**Mus musculus Alpl, Alkaline phosphatase, tissue-nonspecific isozyme [P09242]**

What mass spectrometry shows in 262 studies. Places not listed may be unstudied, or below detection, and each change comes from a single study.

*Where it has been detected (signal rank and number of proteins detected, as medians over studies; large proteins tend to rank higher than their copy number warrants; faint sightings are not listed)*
NSC-34 cells: #180 of 6300 (1 study)
periodontal ligament: #71 of 500 (1 study)
skeletal muscle endothelial cells: #120 of 810 (1 study)
glomeruli: #480 of 9700 (1 study)
glomerular endothelial cells: #330 of 4000 (1 study)
pluripotent stem cells: #440 of 7000 (1 study)
humerus: #89 of 240 (1 study)
kidney glomerulus: #570 of 8800 (1 study)
kidney tubules: #500 of 6100 (2 studies, 470 to 530)
heart endothelial cells: #200 of 820 (1 study)
tendon: #420 of 3600 (1 study)
lung fibroblasts: #720 of 7100 (1 study)
kidney: #620 of 5100 (27 studies, middle half 440 to 870)
muscle: #590 of 3500 (1 study)
forebrain: #900 of 7600 (1 study)
CGR8 cells: #940 of 6000 (1 study)
blood plasma: #600 of 2400 (1 study)
blastocyst: #880 of 4300 (4 studies, 530 to 2800)
kidney cortex: #560 of 1700 (1 study)
glomerulus: #940 of 4200 (5 studies, 190 to 1400)
cerebral microvessels: #700 of 2300 (1 study)
cochlea: #530 of 1300 (1 study)
embryonic stem cells: #1100 of 5000 (25 studies, middle half 580 to 1400)
muscle-tendon junction: #900 of 3400 (1 study)
pre-B cells: #890 of 3100 (1 study)
femur: #980 of 3700 (2 studies, 190 to 1800)
pulmonary artery smooth muscle cells: #770 of 2200 (1 study)
urine: #420 of 640 (3 studies, 200 to 630)
forearm bone: #1300 of 6400 (1 study)
cortical astrocytes: #1500 of 6500 (1 study)
renal proximal tubule cells: #860 of 2000 (1 study)
calvaria: #1400 of 4600 (1 study)
cecal submucosal edema: #940 of 2100 (1 study)
gastrocnemius muscle: #1300 of 3800 (2 studies, 880 to 1700)
brain endothelial cells: #1200 of 3100 (7 studies, 190 to 2000)
lung tumor: #1500 of 4400 (1 study)
heart infarct border zone: #1200 of 2900 (1 study)
forepaw: #1400 of 3500 (1 study)
back skin dermis: #1000 of 1900 (1 study)
embryo head: #2100 of 7400 (1 study)
soleus muscle: #1800 of 4800 (5 studies, 1200 to 2800)
skeletal muscle fibers: #1100 of 1800 (1 study)
pelvis: #2000 of 6100 (1 study)
nucleus pulposus: #1700 of 4300 (1 study)
cardiomyocytes: #2100 of 5800 (2 studies, 1600 to 2600)
gastruloids: #2000 of 5000 (1 study)
sperm: #1900 of 4600 (2 studies, 470 to 3300)
ovary: #2400 of 6900 (2 studies, 2200 to 2500)
superior mesenteric artery: #1400 of 2400 (1 study)
neural stem cells: #1800 of 3700 (2 studies, 1600 to 1900)
circle of Willis: #1900 of 4000 (1 study)
heart: #2200 of 4800 (13 studies, middle half 1600 to 2600)
diaphragm: #2400 of 6100 (1 study)
MutuDC cells: #2500 of 6400 (1 study)
heart left ventricle: #2200 of 5100 (2 studies, 1600 to 2900)
right ventricle: #2200 of 4800 (2 studies, 2100 to 2300)
dorsal root ganglion: #2900 of 7900 (3 studies, 2500 to 3700)
left ventricle: #2300 of 4800 (3 studies, 2200 to 2900)
spermatogonia: #2800 of 7300 (1 study)
bone marrow: #2700 of 6200 (3 studies, 1700 to 3900)
skeletal muscle: #2200 of 4200 (6 studies, 810 to 4600)
BV-2 cells: #3100 of 8100 (1 study)
thalamus: #3200 of 8800 (1 study)
cerebral cortex: #2900 of 7000 (5 studies, 1500 to 4500)
quadriceps muscle: #1900 of 3100 (1 study)
prostate: #2000 of 3100 (2 studies, 1800 to 2100)
podocytes: #3100 of 7400 (1 study)
thoracic aorta: #3300 of 7900 (1 study)
testis: #2800 of 5900 (7 studies, 850 to 6400)
epididymal white adipose tissue: #2900 of 6200 (3 studies, 790 to 3400)
brown adipose tissue: #2700 of 5300 (6 studies, 2500 to 3200)
retina: #2900 of 6100 (3 studies, 2800 to 3900)
cerebellum: #3000 of 6300 (2 studies, 3000 to 3100)
retinal progenitor cells: #2600 of 4700 (1 study)
striatum: #3300 of 7200 (4 studies, 1600 to 6100)
posterior presomitic mesoderm: #3400 of 7400 (1 study)
anterior presomitic mesoderm: #3400 of 7500 (1 study)
hippocampus: #3200 of 6700 (10 studies, middle half 2900 to 4000)
bone marrow pro/pre-B cells: #2700 of 4200 (1 study)
gonadal adipose tissue: #3300 of 6400 (1 study)
liver: #3300 of 6000 (9 studies, middle half 2200 to 4500)
jejunum: #3800 of 7600 (2 studies, 2600 to 4900)
astrocytes: #3600 of 6800 (2 studies, 2900 to 4300)
visceral adipose tissue: #3500 of 6300 (2 studies, 1400 to 5600)
hepatoma cells: #4100 of 8600 (1 study)
head: #3400 of 5800 (1 study)
somites: #3900 of 7500 (1 study)
brain: #3700 of 6700 (17 studies, middle half 3300 to 4100)
hippocampal neurons: #3900 of 7300 (2 studies, 2500 to 5300)
subcutaneous white adipose tissue: #3800 of 7100 (2 studies, 3500 to 4200)
prefrontal cortex: #3600 of 5700 (2 studies, 3000 to 4200)
fibroblasts: #4300 of 7900 (1 study)
hypothalamus: #3900 of 6300 (3 studies, 3500 to 4000)
bone marrow-derived macrophages: #4600 of 7800 (1 study)
lymph node T cells: #4300 of 7000 (1 study)
cortical neurons: #4000 of 6000 (1 study)
subcutaneous adipose tissue: #4900 of 8700 (1 study)
adipose tissue: #4200 of 6500 (1 study)
colon: #5000 of 8200 (2 studies, 3900 to 6100)
spinal cord stem cell cultures: #5200 of 7700 (1 study)
intestine: #5400 of 8000 (1 study)
spinal cord macrophages: #5500 of 8400 (1 study)

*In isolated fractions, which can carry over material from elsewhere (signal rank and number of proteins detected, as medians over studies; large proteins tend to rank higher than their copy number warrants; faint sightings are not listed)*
embryonic stem cells, cell surface: #17 of 1000 (1 study)
kidney, nuclear extract: #74 of 7200 (1 study)
cytotoxic T cells, extracellular vesicles: #53 of 1500 (1 study)
dental epithelium, cytoplasm: #56 of 790 (1 study)
dental epithelium, nucleus: #93 of 2000 (1 study)
kidney, integral membranes: #88 of 1700 (1 study)
prostate dorsolateral lobe, extracellular matrix: #160 of 1200 (1 study)
kidney, extracted fraction: #270 of 2300 (1 study)
embryonic fibroblasts, cell surface: #140 of 570 (1 study)
brain microvessels, microvascular fragments: #600 of 9100 (1 study)
brown adipocytes, mitochondria: #440 of 3200 (1 study)
embryonic stem cells, mitotic chromosomes: #610 of 3100 (1 study)
urinary bladder, integral membranes: #540 of 1800 (1 study)
embryonic stem cells, nucleus: #950 of 4200 (3 studies, 810 to 1500)
pluripotent stem cells, chromatin: #1400 of 5600 (1 study)
retina, membranes: #1200 of 4200 (1 study)
bone marrow, membranes: #2400 of 8900 (1 study)

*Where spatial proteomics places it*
plasma membrane: cortical neurons, E14TG2a cells
mitochondrion: liver

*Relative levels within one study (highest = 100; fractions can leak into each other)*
glomerular endothelial cells 100, podocytes 1, mesangial cells 1
kidney 100, brain 16, liver 14
kidney 100
tendon 100, skeletal muscle 32, muscle-tendon junction 29
BV-2 cells 100, microglia 5
kidney 100, brain 57, liver 28
kidney 100, heart 13, gonadal adipose tissue 9, subcutaneous white adipose tissue 8, down to lung 4
dorsal root ganglion 100, dorsal spinal cord 57, sciatic nerve 22
fractions of neural stem cells: nucleus 100, whole 21, cytosol 21
septum 100, tectum 42, hippocampus 31, striatum 31, down to cerebellum 25
fractions of 4T1 cells: small extracellular vesicles 100, large extracellular vesicles 79, 2800 g pellet 46, motile vesicles 11, down to blebbisomes 6

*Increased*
high-fat diet vs normal chow diet — aorta arch of adult male Ldlr-/- mice — 17-fold (n=5)
LPS + IL-4 stimulation vs naive — primary B cells from mouse lymph nodes, activated in culture — quantified only in LPS + IL-4 (n=3)
activated vs naive — primary B cells from mouse lymph nodes — quantified only in Activated control (n=3)
LPS and IL-4 (24 h) vs naive — CD19+ B cells sorted from lymph nodes of adult C57BL/6 mice — quantified only in LPS + IL-4 (n=3)
TLR9 ligand added vs none, in wild-type B cells stimulated with anti-IgM and anti-CD40 — splenic CD23+ B cells from mice, purified and stimulated in vitro — 6.9-fold (n=4)
TLR9 ligand added vs none, in Rock1 knockout B cells stimulated with anti-IgM and anti-CD40 — splenic CD23+ B cells from mice, purified and stimulated in vitro — 7.6-fold (n=4)
anti-CD40 (40 h) vs naive — B cells purified from lymph nodes of adult C57BL/6 mice — quantified only in CD40 (n=3)
anti-CD40 + IL-4 (40 h) vs naive — B cells purified from lymph nodes of adult C57BL/6 mice — quantified only in CD40 + IL-4 (n=3)
anti-IgM (40 h) vs naive — B cells purified from lymph nodes of adult C57BL/6 mice — quantified only in IgM (n=3)
anti-IgM + anti-CD40 (40 h) vs naive — B cells purified from lymph nodes of adult C57BL/6 mice — quantified only in IgM + CD40 (n=3); this study has 2 more such comparisons
blastocyst vs full-grown oocyte — blastocysts from C57BL/6J female x PWK/PhJ male mice, cultured in vitro from 8-cell embryos vs full-grown oocytes of C57BL/6J female mice — quantified only in Blastocyst (n=2)
mTOR inhibitor (5 days) vs normal E4.5 — single pre-implantation mouse embryos — 1.7-fold (n=4)
Compound 27 Elovl1 inhibitor (5 days) vs vehicle — cytoplasmic fraction of bone marrow cells from INR leukemic mice co-cultured with bone marrow endothelial cells — 1.6-fold (n=3)
leukemia with heterozygous mutant IL7R vs control pro/pre-B cells — sorted CD45-intermediate B220-intermediate IgM-negative pro- and pre-B cell precursors from bone marrow of mice — 26-fold (n=3)
CD3/CD28 stimulation for 48 h vs not stimulated, Foxk1 knockout — CD8+ T cells from wild-type mice — quantified only in KO 48 h (n=4)
DSS colitis day 10 vs healthy — decellularized extracellular matrix of colon from mice — 3.7-fold (n=5)
2i + LIF medium vs serum + LIF medium — 46C mouse embryonic stem cells — 3.2-fold (n=2)
mTOR inhibitor (24 h) vs untreated — mouse E14 embryonic stem cells — 1.6-fold (n=3)
mTOR inhibitor (48 h) vs untreated — mouse E14 embryonic stem cells — 2.2-fold (n=3)
Lrrc58 siRNA B vs scramble siRNA — primary hepatocytes isolated from mouse liver, cultured — 1.3-fold (n=5)
4 weeks vs 1 week of age — kidney of C57BL/6J mice — 7.9-fold (n=10)
Slc6a6 (TauT) knockout vs wild type — Lin-negative leukemia stem cells sorted from spleens of leukemic mice — 2.7-fold (n=5)
SEKI melanoma xenograft cachexia vs tumour-free controls, males — liver of BALB/c nude mice — 1.4-fold (n=2)
CDAHFD vs regular chow — liver of mice — 1.7-fold (n=6)
CGI-58 ASO vs control ASO, both on CDAHFD — liver of mice fed a choline-deficient, L-amino acid-defined, high-fat diet — 1.6-fold (n=6)
CCl4 vs olive oil control — liver of male C57BL/6 mice — 2-fold (n=3)
liver-specific Lonp1 knockout vs wild type — liver of mice — 5.1-fold (n=3)
C26 tumour-bearing cachexia vs PBS control, both vehicle-treated — liver of adult male CD2F1 mice — 1.8-fold (n=4)
high-fat diet vs normal chow diet — liver of mice — 1.9-fold (n=8)
day 21 vs day 7 of osteogenic differentiation — matrix vesicles isolated from extracellular matrix of MC3T3-E1 mouse osteoblast cultures — 2-fold (n=3)
tirapazamine-resistant subline (kept in 5 µM tirapazamine) vs parental line — mouse MH22a hepatoma cells — 9.7-fold (n=3)
treated vs untreated — proximal colon of mice — 2.8-fold (n=8)
spared nerve injury vs sham surgery, 7 days after — sciatic nerve of 12-week-old male mice — 1.9-fold (n=6)
retinoic acid (36 h) vs untreated — in vitro cultured undifferentiated spermatogonia from mouse testis — 1.7-fold (n=3)
4 weeks vs 1 week of age — spleen of C57BL/6J mice — 1.7-fold (n=10)

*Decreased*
Myc knockout vs control — splenic follicular B cells from mice, sorted and activated in culture with anti-IgM and IL-4 for 24 h — 4.1-fold (n=3)
smooth muscle Srf knockout vs Cre-negative control — whole aorta of Srf-floxed mice treated with tamoxifen — 1.9-fold (n=6)
rapamycin vs no rapamycin, both with anti-IgM + anti-CD40 + IL-4 — primary B cells from mouse lymph nodes, activated in culture — 2.4-fold (n=3)
MYCi361 vs untreated, both activated — primary B cells from mouse lymph nodes — 3.1-fold (n=3)
CPT1 inhibitor vs none, both under mTOR inhibitor for 5 days — single pre-implantation mouse embryos — 1.8-fold (n=4)
4 weeks vs 1 week of age — brain of C57BL/6J mice — 1.6-fold (n=9)
24 h of epiblast-like cell induction vs untreated — mouse embryonic stem cells (E14TG2a) differentiated towards epiblast-like cells — 1.9-fold (n=4)
48 h of epiblast-like cell induction vs untreated — mouse embryonic stem cells (E14TG2a) differentiated towards epiblast-like cells — 3.9-fold (n=4)
72 h of epiblast-like cell induction vs untreated — mouse embryonic stem cells (E14TG2a) differentiated towards epiblast-like cells — 8.2-fold (n=4)
serum/LIF steady state vs 2iL ground state — mouse E14Tg2a embryonic stem cells — 3.8-fold (n=3)
epiblast-like stem cells (72 h) vs 2iL ground state — mouse E14Tg2a embryonic stem cells — 3.3-fold (n=3)
2iL to serum/LIF for 1 day vs 2iL — mouse E14Tg2a embryonic stem cells — 2.2-fold (n=3)
2iL to serum/LIF for 3 days vs 2iL — mouse E14Tg2a embryonic stem cells — 4-fold (n=3); this study has 4 more such comparisons
epiblast-like cells (48 h differentiation) vs naive embryonic stem cells, both wild type — epiblast-like cells differentiated for 48 h from mouse J1 embryonic stem cells vs naive mouse J1 embryonic stem cells cultured in 2i/LIF — 5.3-fold (n=3)
48 h vs 0 h — mouse embryonic stem cell-derived gastruloids — 1.7-fold (n=3)
Kras G12D induction (doxycycline 24 h) vs uninduced — RNA-crosslinked protein interface fraction (OOPS) of mouse iKras pancreatic ductal adenocarcinoma cells — 5.4-fold (n=6)
unilateral ureteral obstruction vs sham operation — kidney of adult mice — 60-fold (n=5)
sepsis-associated acute kidney injury vs sepsis without kidney injury, both 24 h after LPS — kidney of adult male C57BL/6 mice — 3.1-fold (n=6)
liver-specific Uox knockout vs control — kidney of mice with hepatocyte-specific Uox deletion and control mice — 1.9-fold (n=6)
polypharmacy vs control, old males — left ventricle of old male C57BL/6JArc mice — 1.6-fold (n=7)
high-fat diet, L-NAME and chronic hypoxia vs standard chow diet — left ventricle of adult mice — 1.9-fold (n=5)
chronic hypoxia added to high-fat diet and L-NAME vs high-fat diet and L-NAME alone — left ventricle of adult mice — 1.6-fold (n=5)
NPLC0393 vs no NPLC0393, both with CCl4 — liver of male C57BL/6 mice — 1.4-fold (n=3)
450 mOsm/l medium vs 350 mOsm/l control, both at 37 °C — quiescent primary lung fibroblasts from mice, grown to confluence in culture — 1.8-fold (n=2)
CpG vs mock — MutuDC dendritic cell line from mouse — 2.4-fold (n=3)
24 h 2D culture of primary hepatocytes vs whole liver — primary hepatocytes isolated from liver of adult male C57BL/6NTac mice and 2D-cultured vs liver of adult male C57BL/6NTac mice — 3-fold (n=8)
Pkp2 conditional knockout vs control — right ventricle of mice — 1.3-fold (n=5)
high-fat diet, L-NAME and chronic hypoxia vs standard chow diet — right ventricle of adult mice — 2.3-fold (n=4)
chronic hypoxia vs standard chow diet (normoxia) — right ventricle of adult mice — 1.9-fold (n=4)
chronic hypoxia added to high-fat diet and L-NAME vs high-fat diet and L-NAME alone — right ventricle of adult mice — 2.1-fold (n=5)
imiquimod with vehicle gel vs vehicle gel only — back skin of adult mice — 3.1-fold (n=6)
smooth muscle-specific LRP1 knockout vs wild type — superior mesenteric artery of 14-week-old mice — 2.3-fold (n=4)
corneal abrasion (18 h) vs basal, in Pax6+/+ mice — tears of adult female mice — 2.2-fold (n=5)
Pax6+/- mutant vs Pax6+/+ control, basal tears — tears of adult female mice — 1.9-fold (n=5)

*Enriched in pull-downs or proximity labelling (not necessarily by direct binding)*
EU-labelled vs no-EU control, 2 h of NANOG degradation — EU-RNA click-chemistry pull-downs from mouse embryonic stem cells — quantified only in EU 2 h (n=3)

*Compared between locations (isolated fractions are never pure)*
MoVes vs small EVs — extracellular vesicles from mouse 4T1 breast cancer cells — 8.5-fold lower (n=3)
MoVes vs large EVs — extracellular vesicles from mouse 4T1 breast cancer cells — 8.6-fold lower (n=3)
brain capillary fraction vs whole brain lysate — Mus musculus — 4.2-fold higher (n=4)
isolated brain endothelial cells vs full brain tissue — Mus musculus — 61-fold higher (n=4)
dorsal spinal cord vs dorsal root ganglia — Mus musculus — 1.7-fold lower (n=6)
BFP-positive vs reporter-negative cells — FACS-sorted cells from mouse embryonic stem cell-derived gastruloids — 3.2-fold higher (n=3)
RFP-positive vs reporter-negative cells — FACS-sorted cells from mouse embryonic stem cell-derived gastruloids — 1.6-fold lower (n=3)
kidney vs brain — Mus musculus — 6.1-fold higher (n=2)
kidney vs brain — Mus musculus — 1.7-fold higher (n=2)
kidney vs liver, ZT7 — Mus musculus nuclear extract — 90-fold higher (n=3)
kidney vs liver, ZT10 — Mus musculus nuclear extract — 26-fold higher (n=3)
liver vs brain — Mus musculus — 2.1-fold lower (n=2)
lung vs kidney — Mus musculus — quantified only in kidney (n=3)
lung vs liver, ZT7 — Mus musculus nuclear extract — 1.9-fold higher (n=3)
mesangial cells vs endothelial cells — Mus musculus — 240-fold lower (n=5)
nucleus vs whole cell input — mouse neural stem cells — 3.7-fold higher (n=4)
nucleus vs cytosol — mouse neural stem cells — 3.7-fold higher (n=4)
podocytes vs endothelial cells — Mus musculus — 81-fold lower (n=5)
somites vs anterior PSM at timepoint 1 — Mus musculus — 1.6-fold lower (n=4)
tendon vs central muscle — soleus muscle of mice, dissected into parts — 3.2-fold higher (n=4)
tendon vs muscle-tendon junction — soleus muscle of mice, dissected into parts — 3.1-fold higher (n=4)

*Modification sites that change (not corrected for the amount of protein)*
S110 phosphorylation (P09242): chronic insulin vs untreated, both insulin-stimulated — mouse 3T3-L1 adipocytes differentiated in culture — 2.5-fold higher (n=4)
S110 phosphorylation (P09242): dexamethasone vs untreated, both insulin-stimulated — mouse 3T3-L1 adipocytes differentiated in culture — 2-fold higher (n=4)
S110 phosphorylation (P09242): dexamethasone vs untreated, both unstimulated — mouse 3T3-L1 adipocytes differentiated in culture — 2.2-fold higher (n=4)
S110 phosphorylation (P09242): 24 h of epiblast-like cell induction vs untreated — mouse embryonic stem cells (E14TG2a) differentiated towards epiblast-like cells — 3.4-fold lower (n=4)
S110 phosphorylation (P09242): 72 h of epiblast-like cell induction vs untreated — mouse embryonic stem cells (E14TG2a) differentiated towards epiblast-like cells — 17-fold lower (n=4)
S110 phosphorylation (UID10404): 1 Gy X-rays vs unirradiated, 4 h after irradiation — mouse IB10 embryonic stem cells — 1.6-fold lower (n=6)